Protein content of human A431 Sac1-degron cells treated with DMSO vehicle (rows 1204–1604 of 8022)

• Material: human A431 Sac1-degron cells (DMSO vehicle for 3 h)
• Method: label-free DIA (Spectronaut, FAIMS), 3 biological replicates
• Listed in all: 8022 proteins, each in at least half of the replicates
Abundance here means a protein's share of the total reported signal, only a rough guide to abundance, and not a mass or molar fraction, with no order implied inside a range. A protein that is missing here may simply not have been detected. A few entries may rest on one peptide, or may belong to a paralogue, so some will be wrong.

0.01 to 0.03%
• ABCE1
• ABCF1
• ABCF2
• ABHD10
• ACAA1
• ACAP1
• AKAP8L
• ALDH3A2
• ALDH6A1
• ANXA5
• AP2A2
• APBA2
• ARL17A
• ATXN10
• ATXN2L
• BCCIP
• BLM
• BMS1
• BTF3
• BUD31
• BYSL
• CAPN1
• CBX5
• CCDC86
• CD9
• CELF1
• CERS2
• CHL1
• CHORDC1
• CMSS1
• CNN2
• CNPY3
• COMT
• COPB1
• COPS4
• COPS6
• COQ6
• CPSF1
• CPSF3
• CRELD2
• CTR9
• CTSC
• DCTN2
• DDX19B
• DHCR24
• DIABLO
• DNAJC8
• DNMT1
• DPM1
• DRG1
• DTYMK
• EARS2
• EBP
• EHD1
• EHD2
• EIF3J
• EIF3M
• EIF5B
• ENY2
• EPS15L1
• ERAL1
• ERGIC1
• EXOSC2
• EXOSC9
• FAM98B
• FDFT1
• FDX1
• GBA1
• GCN1
• GEMIN4
• GEMIN5
• GIPC1
• GOLGA2
• GOT1
• GPC1
• GPKOW
• GPS1
• GYG2
• H3C15
• HARS1
• HDHD5
• HEXA
• HGS
• HIBADH
• HMGB2
• HSPA9
• HUWE1
• IDH3G
• INF2
• IRF2BPL
• ISCU
• JUNB
• KLK6
• KRT10
• KTN1
• LAMB3
• LAMP2
• LLPH
• LMAN1
• LSG1
• LSM3
• LSR
• LYN
• MAD2L1
• MANF
• MCCC2
• MDC1
• MESD
• MPRIP
• MPST
• MRE11
• MRPL17
• MRPL37
• MRPL47
• MRPL50
• MRPL53
• MRPS22
• MRPS25
• MRPS5
• MRRF
• MTX1
• MYCBP
• NAPG
• NCBP1
• NCBP2
• NCOA5
• NDUFA2
• NDUFA9
• NDUFAF3
• NDUFB4
• NIFK
• NLE1
• NME1
• NOC2L
• NOC4L
• NOL11
• NOL7
• NRAP
• NSDHL
• NUCB2
• NUMBL
• NUP153
• OCIAD1
• OGT
• P4HA2
• PAFAH1B2
• PAK1IP1
• PCSK6
• PDCD10
• PDLIM7
• PDXDC1
• PFDN5
• PGM1
• PHACTR3
• PITRM1
• PKP2
• PLCH1
• PNMA5
• POLR2B
• PPA1
• PPIE
• PRP4K
• PRPF38A
• PSMB8
• PSMC6
• PSMD5
• PSMD6
• PSME3
• PUM3
• PUS1
• PWWP3A
• RAB1A
• RAB21
• RAB5C
• RAE1
• RANBP3
• RBM12
• RECQL
• RNPS1
• RPF2
• RPL22L1
• RPLP1
• RPP30
• SAE1
• SAR1A
• SDF4
• SEC22B
• SEPTIN11
• SEPTIN7
• SERPINB6
• SF3B5
• SFXN1
• SH3BGRL3
• SLC16A1
• SLC25A1
• SLC25A24
• SMC2
• SMC4
• SMS
• SOD1
• SPCS2
• SPTLC1
• SRI
• SRP14
• SRP68
• SRPRA
• ST14
• STAG2
• STAT1
• STRBP
• STXBP3
• SURF6
• TBX20
• TES
• TIMP3
• TLN1
• TM9SF2
• TMEM258
• TMPRSS13
• TOE1
• TOMM40
• TPD52L2
• TPM2
• TSPO
• TSR1
• TTLL12
• TUBB2A
• TWSG1
• TXNDC9
• UBAP2L
• UBE2L3
• UBTF
• UBXN6
• UMPS
• UQCR10
• UQCRB
• UQCRQ
• UTP4
• UTP6
• WDR3
• WDR33
• WDR36
• WTAP
• XPO1
• ZC3H15
• ZC3HAV1
• ZCCHC8
• ZFAND4
• ZFR
• ZMPSTE24
• ZNF185

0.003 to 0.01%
• ABCD3
• ACSL3
• ADNP
• AFDN
• AHCYL1
• ANXA11
• ATAD2
• BCKDHA
• BCL2L1
• CALML5
• CAPN2
• CDH3
• CHCHD5
• CHMP1A
• CHMP1B
• CHP1
• COPE
• COPS2
• COPZ1
• CPAP
• CRYZL1
• CTBP2
• CTSB
• CYB5A
• CYP51A1
• CYRIB
• DCAF13
• DDT
• DNAJC7
• DYNC1H1
• EHD4
• ENO3
• EPCAM
• ERAP1
• ERG28
• ESRP1
• EXOSC1
• EXOSC8
• FAM162A
• FLOT2
• GAA
• GATAD2A
• GATD3
• GLOD4
• GOPC
• GRB2
• GSTK1
• H1-2
• HACL1
• HIBCH
• HLA-C
• HMOX2
• HPRT1
• HTATSF1
• IDH2
• INTS13
• ITGA5
• ITGAV
• JPT2
• KDM2A
• KDM3B
• KIAA1671
• KPNA3
• KRT17
• LAMB1
• LARP4
• LGALSL
• LUC7L3
• LY6D
• MAIP1
• MAPK1
• MBOAT7
• MED1
• METAP1
• MMUT
• MOV10
• MPDU1
• MPHOSPH10
• MRPL43
• MTA1
• MYG1
• NAA10
• NAA15
• NAP1L1
• NCAPH
• NDUFA13
• NDUFB10
• NDUFB9
• NDUFV1
• NECTIN2
• NFS1
• NPEPPS
• NPTN
• NSUN5
• NUDT5
• NUP205
• NUP43
• NUP54
• NXF1
• PCYOX1
• PFDN1
• PFDN6
• PLAA
• PLIN3
• PNRC1
• POLR1A
• PPFIA1
• PPL
• PRRC2A
• PWP1
• PYCR2
• RBX1
• RPA1
• RPA3
• RPL37
• RPS24
• RPS26
• RPS27
• RRAS2
• SCFD1
• SELENOF
• SLC25A13
• SLC4A1AP
• SLC7A1
• SPCS1
• SPIDR
• SRP54
• SRPRB
• SRSF4
• SUMO2
• SYMPK
• TACO1
• TIAL1
• TIMM50
• TMED5
• TMX1
• TOMM34
• TOP2A
• TP53BP1
• TRIM25
• TWF1
• TXLNA
• UBE2M
• USP39
• UTP25
• VAMP8
• VPS26A
• XPO5
• XRCC1
• ZFPL1